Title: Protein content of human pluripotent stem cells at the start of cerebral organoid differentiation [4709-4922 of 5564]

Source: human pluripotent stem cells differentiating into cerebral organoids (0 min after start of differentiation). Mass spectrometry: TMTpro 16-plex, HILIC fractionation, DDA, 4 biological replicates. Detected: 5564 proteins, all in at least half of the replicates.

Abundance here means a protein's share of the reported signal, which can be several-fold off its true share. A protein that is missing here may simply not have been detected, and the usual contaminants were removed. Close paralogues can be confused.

4709. TNS2 – Tensin-2 [Q63HR2]	11 ppm, seen in 3 of 4
4710. ARHGEF9 – Rho guanine nucleotide exchange factor 9 [O43307]	11 ppm, seen in 2 of 4
4711. NKIRAS2 – NF-kappa-B inhibitor-interacting Ras-like protein 2 [Q9NYR9]	11 ppm
4712. DCBLD2 – Discoidin, CUB and LCCL domain-containing protein 2 [Q96PD2]	11 ppm
4713. RBKS – Ribokinase [Q9H477]	11 ppm
4714. MMTAG2 – Multiple myeloma tumor-associated protein 2 [Q9BU76]	11 ppm
4715. RDH13 – Retinol dehydrogenase 13 [Q8NBN7]	11 ppm
4716. DCP1B – mRNA-decapping enzyme 1B [Q8IZD4]	11 ppm
4717. NMT2 – Glycylpeptide N-tetradecanoyltransferase 2 [O60551]	11 ppm
4718. WIPF2 – WAS/WASL-interacting protein family member 2 [Q8TF74]	11 ppm
4719. CCDC66 – Coiled-coil domain-containing protein 66 [A2RUB6]	11 ppm, seen in 3 of 4
4720. PPP2R2D – Serine/threonine-protein phosphatase 2A 55 kDa regulatory subunit B delta isoform [Q66LE6]	11 ppm, seen in 3 of 4
4721. PCDHA4 – Protocadherin alpha-4 [Q9UN74]	11 ppm, seen in 3 of 4
4722. RPL22L1 – Ribosomal protein eL22-like [Q6P5R6]	11 ppm
4723. BLTP1 – Bridge-like lipid transfer protein family member 1 [Q2LD37]	11 ppm, seen in 3 of 4
4724. ARL5B/ARL5A – ADP-ribosylation factor-like protein 5B [Q96KC2]	11 ppm
4725. OSBPL3 – Oxysterol-binding protein-related protein 3 [Q9H4L5]	11 ppm
4726. GNAI1 – Guanine nucleotide-binding protein G(i) subunit alpha-1 [P63096]	11 ppm, seen in 3 of 4
4727. EPHB4 – Ephrin type-B receptor 4 [P54760]	11 ppm
4728. PSRC1 – Proline/serine-rich coiled-coil protein 1 [Q6PGN9]	11 ppm
4729. MMP14 – Matrix metalloproteinase-14 [P50281]	11 ppm
4730. GNB2 – Guanine nucleotide-binding protein G(I)/G(S)/G(T) subunit beta-2 [P62879]	11 ppm
4731. KATNB1 – Katanin p80 WD40 repeat-containing subunit B1 [Q9BVA0]	11 ppm, seen in 3 of 4
4732. ZNF48 – Zinc finger protein 48 [Q96MX3]	11 ppm, seen in 3 of 4
4733. CDCA2 – Cell division cycle-associated protein 2 [Q69YH5]	11 ppm, seen in 3 of 4
4734. PHRF1 – PHD and RING finger domain-containing protein 1 [Q9P1Y6]	11 ppm
4735. ZFYVE16 – Zinc finger FYVE domain-containing protein 16 [Q7Z3T8]	11 ppm, seen in 3 of 4
4736. RBM19 – Probable RNA-binding protein 19 [Q9Y4C8]	11 ppm, seen in 3 of 4
4737. SLC9A7 – Sodium/hydrogen exchanger 7 [Q96T83]	11 ppm
4738. LAGE3 – EKC/KEOPS complex subunit LAGE3 [Q14657]	11 ppm
4739. TAF9B – Transcription initiation factor TFIID subunit 9B [Q9HBM6]	11 ppm, seen in 2 of 4
4740. IBA57 – Iron-sulfur cluster assembly factor IBA57, mitochondrial [Q5T440]	11 ppm, seen in 2 of 4
4741. BLTP2 – Bridge-like lipid transfer protein family member 2 [Q14667]	11 ppm, seen in 2 of 4
4742. CEP41 – Centrosomal protein of 41 kDa [Q9BYV8]	11 ppm
4743. FOXK1 – Forkhead box protein K1 [P85037]	11 ppm, seen in 3 of 4
4744. RAB39A – Ras-related protein Rab-39A [Q14964]	11 ppm, seen in 3 of 4
4745. STK10 – Serine/threonine-protein kinase 10 [O94804]	11 ppm, seen in 3 of 4
4746. PHC2 – Polyhomeotic-like protein 2 [Q8IXK0]	11 ppm
4747. TMEM230 – Transmembrane protein 230 [Q96A57]	11 ppm
4748. FLRT3 – Leucine-rich repeat transmembrane protein FLRT3 [Q9NZU0]	11 ppm, seen in 3 of 4
4749. AAMDC – Mth938 domain-containing protein [Q9H7C9]	11 ppm, seen in 3 of 4
4750. RAD17 – Cell cycle checkpoint protein RAD17 [O75943]	11 ppm, seen in 2 of 4
4751. MUTYH – Adenine DNA glycosylase [Q9UIF7]	11 ppm
4752. VPS52 – Vacuolar protein sorting-associated protein 52 homolog [Q8N1B4]	11 ppm, seen in 2 of 4
4753. SLAIN2 – SLAIN motif-containing protein 2 [Q9P270]	11 ppm, seen in 3 of 4
4754. DPP9 – Dipeptidyl peptidase 9 [Q86TI2]	11 ppm, seen in 3 of 4
4755. TTN – Titin [Q8WZ42]	11 ppm, seen in 2 of 4
4756. PPP1R9B – Neurabin-2 [Q96SB3]	11 ppm, seen in 3 of 4
4757. WNK2 – Serine/threonine-protein kinase WNK2 [Q9Y3S1]	11 ppm, seen in 3 of 4
4758. PTPN6 – Tyrosine-protein phosphatase non-receptor type 6 [P29350]	11 ppm
4759. UNK – RING finger protein unkempt homolog [Q9C0B0]	11 ppm, seen in 3 of 4
4760. ZNF646 – Zinc finger protein 646 [O15015]	10 ppm, seen in 3 of 4
4761. TRAPPC13 – Trafficking protein particle complex subunit 13 [A5PLN9]	10 ppm, seen in 2 of 4
4762. MMAB – Corrinoid adenosyltransferase MMAB [Q96EY8]	10 ppm
4763. BAK1 – Bcl-2 homologous antagonist/killer [Q16611]	10 ppm, seen in 3 of 4
4764. ERVK3-1 – Endogenous retrovirus group K3 member 1 [Q96A10]	10 ppm
4765. KIF5A – Kinesin heavy chain isoform 5A [Q12840]	10 ppm, seen in 2 of 4
4766. SLMAP – Sarcolemmal membrane-associated protein [Q14BN4]	10 ppm, seen in 3 of 4
4767. AGPAT4 – 1-acyl-sn-glycerol-3-phosphate acyltransferase delta [Q9NRZ5]	10 ppm, seen in 2 of 4
4768. HTRA2 – Serine protease HTRA2, mitochondrial [O43464]	10 ppm
4769. TMEM134 – Transmembrane protein 134 [Q9H6X4]	10 ppm
4770. MORC3 – MORC family CW-type zinc finger protein 3 [Q14149]	10 ppm, seen in 3 of 4
4771. MGAT1 – Alpha-1,3-mannosyl-glycoprotein 2-beta-N-acetylglucosaminyltransferase [P26572]	10 ppm
4772. OIP5 – Protein Mis18-beta [O43482]	10 ppm
4773. RAX – Retinal homeobox protein Rx [Q9Y2V3]	10 ppm, seen in 3 of 4
4774. TNRC18 – Trinucleotide repeat-containing gene 18 protein [O15417]	10 ppm, seen in 2 of 4
4775. RELA – Transcription factor p65 [Q04206]	10 ppm
4776. DDX25 – ATP-dependent RNA helicase DDX25 [Q9UHL0]	10 ppm, seen in 2 of 4
4777. RRM2B – Ribonucleoside-diphosphate reductase subunit M2 B [Q7LG56]	10 ppm, seen in 3 of 4
4778. GRB10 – Growth factor receptor-bound protein 10 [Q13322]	10 ppm, seen in 3 of 4
4779. ECSIT – Evolutionarily conserved signaling intermediate in Toll pathway, mitochondrial [Q9BQ95]	10 ppm, seen in 3 of 4
4780. CEP295 – Centrosomal protein of 295 kDa [Q9C0D2]	10 ppm
4781. IAH1 – Isoamyl acetate-hydrolyzing esterase 1 homolog [Q2TAA2]	10 ppm
4782. CTDSPL2 – CTD small phosphatase-like protein 2 [Q05D32]	10 ppm
4783. BRD9 – Bromodomain-containing protein 9 [Q9H8M2]	10 ppm, seen in 3 of 4
4784. WDR87 – WD repeat-containing protein 87 [Q6ZQQ6]	10 ppm, seen in 3 of 4
4785. REEP6 – Receptor expression-enhancing protein 6 [Q96HR9]	10 ppm, seen in 2 of 4
4786. PPP1R12C – Protein phosphatase 1 regulatory subunit 12C [Q9BZL4]	10 ppm, seen in 3 of 4
4787. TENT4B – Terminal nucleotidyltransferase 4B [Q8NDF8]	10 ppm
4788. FBXO30 – F-box only protein 30 [Q8TB52]	10 ppm, seen in 3 of 4
4789. RLIM – E3 ubiquitin-protein ligase RLIM [Q9NVW2]	10 ppm
4790. CEP85 – Centrosomal protein of 85 kDa [Q6P2H3]	10 ppm, seen in 3 of 4
4791. TMEM14C – Transmembrane protein 14C [Q9P0S9]	10 ppm
4792. NKAP – NF-kappa-B-activating protein [Q8N5F7]	10 ppm, seen in 3 of 4
4793. GPR89A/GPR89B – Golgi pH regulator A [B7ZAQ6]	10 ppm
4794. SLC25A29 – Mitochondrial basic amino acids transporter [Q8N8R3]	10 ppm
4795. BAG4 – BAG family molecular chaperone regulator 4 [O95429]	10 ppm, seen in 3 of 4
4796. PIAS1 – E3 SUMO-protein ligase PIAS1 [O75925]	10 ppm
4797. JRKL – Jerky protein homolog-like [Q9Y4A0]	9.9 ppm, seen in 3 of 4
4798. EIF4EBP2 – Eukaryotic translation initiation factor 4E-binding protein 2 [Q13542]	9.9 ppm
4799. CEP55 – Centrosomal protein of 55 kDa [Q53EZ4]	9.9 ppm
4800. COL1A2 – Collagen alpha-2(I) chain [P08123]	9.9 ppm, seen in 2 of 4
4801. MTX3 – Metaxin-3 [Q5HYI7]	9.9 ppm
4802. GLE1 – mRNA export factor GLE1 [Q53GS7]	9.9 ppm, seen in 3 of 4
4803. ISOC2 – Isochorismatase domain-containing protein 2 [Q96AB3]	9.9 ppm, seen in 3 of 4
4804. CRBN – Protein cereblon [Q96SW2]	9.9 ppm, seen in 3 of 4
4805. INTS5 – Integrator complex subunit 5 [Q6P9B9]	9.9 ppm
4806. MTM1 – Myotubularin [Q13496]	9.9 ppm, seen in 3 of 4
4807. RLF – Zinc finger protein Rlf [Q13129]	9.8 ppm
4808. LAD1 – Ladinin-1 [O00515]	9.8 ppm, seen in 3 of 4
4809. YBX2 – Y-box-binding protein 2 [Q9Y2T7]	9.8 ppm
4810. ATAD2B – ATPase family AAA domain-containing protein 2B [Q9ULI0]	9.8 ppm, seen in 2 of 4
4811. TMED1 – Transmembrane emp24 domain-containing protein 1 [Q13445]	9.8 ppm
4812. VPS50 – Syndetin [Q96JG6]	9.8 ppm, seen in 3 of 4
4813. RNF168 – E3 ubiquitin-protein ligase RNF168 [Q8IYW5]	9.7 ppm, seen in 2 of 4
4814. RPS6KA4 – Ribosomal protein S6 kinase alpha-4 [O75676]	9.7 ppm
4815. RABIF – Guanine nucleotide exchange factor MSS4 [P47224]	9.7 ppm, seen in 2 of 4
4816. PHKA2 – Phosphorylase b kinase regulatory subunit alpha, liver isoform [P46019]	9.7 ppm, seen in 2 of 4
4817. LRWD1 – Leucine-rich repeat and WD repeat-containing protein 1 [Q9UFC0]	9.7 ppm, seen in 2 of 4
4818. DCAF1 – DDB1- and CUL4-associated factor 1 [Q9Y4B6]	9.7 ppm
4819. LSM4 – U6 snRNA-associated Sm-like protein LSm4 [Q9Y4Z0]	9.7 ppm
4820. COPRS – Coordinator of PRMT5 and differentiation stimulator [Q9NQ92]	9.7 ppm, seen in 3 of 4
4821. RAD51 – DNA repair protein RAD51 homolog 1 [Q06609]	9.7 ppm, seen in 2 of 4
4822. MOB2 – MOB kinase activator 2 [Q70IA6]	9.6 ppm, seen in 2 of 4
4823. MAP6 – Microtubule-associated protein 6 [Q96JE9]	9.6 ppm, seen in 3 of 4
4824. TWNK – Twinkle mtDNA helicase [Q96RR1]	9.6 ppm, seen in 3 of 4
4825. SNAP91 – Clathrin coat assembly protein AP180 [O60641]	9.6 ppm, seen in 2 of 4
4826. ZBTB14 – Zinc finger and BTB domain-containing protein 14 [O43829]	9.6 ppm, seen in 3 of 4
4827. TOR3A – Torsin-3A [Q9H497]	9.6 ppm
4828. MAP4K5 – Mitogen-activated protein kinase kinase kinase kinase 5 [Q9Y4K4]	9.5 ppm, seen in 3 of 4
4829. PKP4 – Plakophilin-4 [Q99569]	9.5 ppm, seen in 3 of 4
4830. SLC39A6 – Zinc transporter ZIP6 [Q13433]	9.5 ppm, seen in 2 of 4
4831. HSF1 – Heat shock factor protein 1 [Q00613]	9.5 ppm
4832. CTNNA2 – Catenin alpha-2 [P26232]	9.5 ppm
4833. PANK1 – Pantothenate kinase 1 [Q8TE04]	9.5 ppm, seen in 3 of 4
4834. MED6 – Mediator of RNA polymerase II transcription subunit 6 [O75586]	9.5 ppm
4835. INO80C – INO80 complex subunit C [Q6PI98]	9.5 ppm, seen in 2 of 4
4836. HS2ST1 – Heparan sulfate 2-O-sulfotransferase 1 [Q7LGA3]	9.5 ppm, seen in 2 of 4
4837. ZCRB1 – Zinc finger CCHC-type and RNA-binding motif-containing protein 1 [Q8TBF4]	9.5 ppm
4838. NQO2 – Ribosyldihydronicotinamide dehydrogenase [quinone] [P16083]	9.4 ppm, seen in 2 of 4
4839. MCAM – Cell surface glycoprotein MUC18 [P43121]	9.4 ppm
4840. TRIML2 – Probable E3 ubiquitin-protein ligase TRIML2 [Q8N7C3]	9.4 ppm, seen in 3 of 4
4841. DHX34 – Probable ATP-dependent RNA helicase DHX34 [Q14147]	9.4 ppm, seen in 2 of 4
4842. FOXK2 – Forkhead box protein K2 [Q01167]	9.4 ppm
4843. JMJD6 – Bifunctional arginine demethylase and lysyl-hydroxylase JMJD6 [Q6NYC1]	9.4 ppm, seen in 2 of 4
4844. TBC1D22B – TBC1 domain family member 22B [Q9NU19]	9.4 ppm
4845. MPG – DNA-3-methyladenine glycosylase [P29372]	9.4 ppm, seen in 3 of 4
4846. SLC25A15 – Mitochondrial ornithine transporter 1 [Q9Y619]	9.4 ppm, seen in 3 of 4
4847. SLC6A8 – Sodium- and chloride-dependent creatine transporter 1 [P48029]	9.4 ppm, seen in 3 of 4
4848. MRRF – Ribosome-recycling factor, mitochondrial [Q96E11]	9.4 ppm, seen in 3 of 4
4849. ARSB – Arylsulfatase B [P15848]	9.3 ppm
4850. GUK1 – Guanylate kinase [Q16774]	9.3 ppm, seen in 3 of 4
4851. TAF4 – Transcription initiation factor TFIID subunit 4 [O00268]	9.3 ppm, seen in 2 of 4
4852. CHAC2 – Glutathione-specific gamma-glutamylcyclotransferase 2 [Q8WUX2]	9.3 ppm, seen in 2 of 4
4853. MKKS – Alternative protein MKKS [Q9HB66]	9.2 ppm
4854. DDX59 – Probable ATP-dependent RNA helicase DDX59 [Q5T1V6]	9.2 ppm, seen in 3 of 4
4855. PLD2 – Phospholipase D2 [O14939]	9.2 ppm, seen in 3 of 4
4856. TPBG – Trophoblast glycoprotein [Q13641]	9.2 ppm
4857. CIZ1 – Cip1-interacting zinc finger protein [Q9ULV3]	9.2 ppm, seen in 3 of 4
4858. ARID4A – AT-rich interactive domain-containing protein 4A [P29374]	9.2 ppm
4859. FAM111B – Serine protease FAM111B [Q6SJ93]	9.1 ppm, seen in 3 of 4
4860. BCAP29 – B-cell receptor-associated protein 29 [Q9UHQ4]	9.1 ppm, seen in 2 of 4
4861. PARP2 – Poly [ADP-ribose] polymerase 2 [Q9UGN5]	9.1 ppm, seen in 3 of 4
4862. HAGH – Hydroxyacylglutathione hydrolase, mitochondrial [Q16775]	9.1 ppm
4863. UBE3D – E3 ubiquitin-protein ligase E3D [Q7Z6J8]	9.1 ppm, seen in 3 of 4
4864. THNSL1 – Threonine synthase-like 1 [Q8IYQ7]	9 ppm, seen in 3 of 4
4865. CDIPT – CDP-diacylglycerol--inositol 3-phosphatidyltransferase [O14735]	9 ppm, seen in 2 of 4
4866. SLU7 – Pre-mRNA-splicing factor SLU7 [O95391]	9 ppm
4867. AMMECR1L – AMMECR1-like protein [Q6DCA0]	9 ppm, seen in 3 of 4
4868. LDB1 – LIM domain-binding protein 1 [Q86U70]	9 ppm, seen in 3 of 4
4869. MIEN1 – Migration and invasion enhancer 1 [Q9BRT3]	9 ppm
4870. CASP8AP2 – CASP8-associated protein 2 [Q9UKL3]	9 ppm, seen in 3 of 4
4871. SLC17A7 – Vesicular glutamate transporter 1 [Q9P2U7]	9 ppm, seen in 2 of 4
4872. CDC37L1 – Hsp90 co-chaperone Cdc37-like 1 [Q7L3B6]	8.9 ppm
4873. DGLUCY – D-glutamate cyclase, mitochondrial [Q7Z3D6]	8.9 ppm, seen in 2 of 4
4874. BABAM2 – BRISC and BRCA1-A complex member 2 [Q9NXR7]	8.9 ppm, seen in 2 of 4
4875. INTS12 – Integrator complex subunit 12 [Q96CB8]	8.9 ppm, seen in 3 of 4
4876. TIMM29 – Mitochondrial import inner membrane translocase subunit Tim29 [Q9BSF4]	8.9 ppm, seen in 2 of 4
4877. VAMP7 – Vesicle-associated membrane protein 7 [P51809]	8.9 ppm, seen in 3 of 4
4878. TTC33 – Tetratricopeptide repeat protein 33 [Q6PID6]	8.9 ppm, seen in 2 of 4
4879. WNK3 – Serine/threonine-protein kinase WNK3 [Q9BYP7]	8.8 ppm
4880. ZNF668 – Zinc finger protein 668 [Q96K58]	8.8 ppm
4881. KCTD14 – BTB/POZ domain-containing protein KCTD14 [Q9BQ13]	8.8 ppm, seen in 2 of 4
4882. LAMTOR5 – Ragulator complex protein LAMTOR5 [O43504]	8.8 ppm
4883. CDK13 – Cyclin-dependent kinase 13 [Q14004]	8.8 ppm
4884. RENBP – N-acylglucosamine 2-epimerase [P51606]	8.7 ppm
4885. MTRES1 – Mitochondrial transcription rescue factor 1 [Q9P0P8]	8.7 ppm, seen in 3 of 4
4886. NHLRC3 – NHL repeat-containing protein 3 [Q5JS37]	8.7 ppm, seen in 2 of 4
4887. NPRL3 – GATOR1 complex protein NPRL3 [Q12980]	8.7 ppm, seen in 3 of 4
4888. ZNF616 – Zinc finger protein 616 [Q08AN1]	8.7 ppm, seen in 3 of 4
4889. PYGM – Glycogen phosphorylase, muscle form [P11217]	8.7 ppm
4890. NFE2L3/NFE2 – Nuclear factor erythroid 2-related factor 3 [Q9Y4A8]	8.7 ppm
4891. HERC1 – Probable E3 ubiquitin-protein ligase HERC1 [Q15751]	8.7 ppm, seen in 2 of 4
4892. ZNF22 – Zinc finger protein 22 [P17026]	8.6 ppm
4893. DENND4C – DENN domain-containing protein 4C [Q5VZ89]	8.6 ppm, seen in 3 of 4
4894. AMDHD2 – N-acetylglucosamine-6-phosphate deacetylase [Q9Y303]	8.6 ppm, seen in 2 of 4
4895. ADGRL2 – Adhesion G protein-coupled receptor L2 [O95490]	8.6 ppm, seen in 3 of 4
4896. MPV17 – Mitochondrial inner membrane protein Mpv17 [P39210]	8.6 ppm, seen in 3 of 4
4897. MAPK1IP1L – MAPK-interacting and spindle-stabilizing protein-like [Q8NDC0]	8.6 ppm, seen in 2 of 4
4898. ITPR3 – Inositol 1,4,5-trisphosphate-gated calcium channel ITPR3 [Q14573]	8.6 ppm, seen in 2 of 4
4899. ZFHX4 – Zinc finger homeobox protein 4 [Q86UP3]	8.6 ppm
4900. ZEB2 – Zinc finger E-box-binding homeobox 2 [O60315]	8.6 ppm, seen in 3 of 4
4901. SPICE1 – Spindle and centriole-associated protein 1 [Q8N0Z3]	8.6 ppm
4902. CDH3 – Cadherin-3 [P22223]	8.6 ppm
4903. ASAP2 – Arf-GAP with SH3 domain, ANK repeat and PH domain-containing protein 2 [O43150]	8.6 ppm, seen in 3 of 4
4904. PSMG4 – Proteasome assembly chaperone 4 [Q5JS54]	8.6 ppm, seen in 2 of 4
4905. TXNL4A – Thioredoxin-like protein 4A [P83876]	8.6 ppm
4906. RWDD4 – RWD domain-containing protein 4 [Q6NW29]	8.5 ppm
4907. ORC1 – Origin recognition complex subunit 1 [Q13415]	8.5 ppm, seen in 3 of 4
4908. PKNOX1 – Homeobox protein PKNOX1 [P55347]	8.5 ppm
4909. KIAA1217 – Sickle tail protein homolog [Q5T5P2]	8.5 ppm
4910. GRIA2 – Glutamate receptor 2 [P42262]	8.5 ppm
4911. PLEKHM2 – Pleckstrin homology domain-containing family M member 2 [Q8IWE5]	8.5 ppm, seen in 3 of 4
4912. SLC12A6 – Solute carrier family 12 member 6 [Q9UHW9]	8.5 ppm, seen in 3 of 4
4913. GALNS – N-acetylgalactosamine-6-sulfatase [P34059]	8.4 ppm, seen in 3 of 4
4914. SEPTIN5 – Septin-5 [Q99719]	8.4 ppm, seen in 2 of 4
4915. SLC1A5 – Neutral amino acid transporter B(0) [Q15758]	8.4 ppm
4916. BRIP1 – Fanconi anemia group J protein [Q9BX63]	8.4 ppm, seen in 2 of 4
4917. TAF12 – Transcription initiation factor TFIID subunit 12 [Q16514]	8.4 ppm, seen in 3 of 4
4918. SETD1B – Histone-lysine N-methyltransferase SETD1B [Q9UPS6]	8.4 ppm, seen in 3 of 4
4919. HMG20B – SWI/SNF-related matrix-associated actin-dependent regulator of chromatin subfamily E member 1-related [Q9P0W2]	8.4 ppm, seen in 3 of 4
4920. APPL2 – DCC-interacting protein 13-beta [Q8NEU8]	8.3 ppm, seen in 3 of 4
4921. ADNP2 – Activity-dependent neuroprotector homeobox protein 2 [Q6IQ32]	8.3 ppm, seen in 3 of 4
4922. TAGLN3 – Transgelin-3 [Q9UI15]	8.3 ppm